**TGGT1_234190 – Serine hydroxymethyltransferase in Toxoplasma gondii**

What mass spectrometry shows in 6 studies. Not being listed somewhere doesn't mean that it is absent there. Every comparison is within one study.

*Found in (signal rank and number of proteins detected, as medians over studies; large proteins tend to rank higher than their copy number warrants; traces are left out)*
• tachyzoites: rank 290 of 4400 (3 studies, 230 to 400)
• cultured cells: rank 280 of 2600 (1 study)

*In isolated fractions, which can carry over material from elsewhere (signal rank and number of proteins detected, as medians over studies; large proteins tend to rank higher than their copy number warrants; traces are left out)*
• tachyzoites, secreted proteins: rank 110 of 610 (1 study)
• tachyzoites, vesicle-depleted supernatant: rank 110 of 510 (1 study)

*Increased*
• Toxoplasma gondii infection vs uninfected [cultured human cells]: quantified only in infected (n=6)